Title: Dicaffeoylspermidine

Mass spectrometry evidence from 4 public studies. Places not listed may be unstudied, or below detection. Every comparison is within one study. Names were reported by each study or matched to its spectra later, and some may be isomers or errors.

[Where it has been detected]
fruit (Solanum melongena): 2 studies
plant tissue (Selaginella moellendorffii): 1 study
corn-based feed (Zea mays): 1 study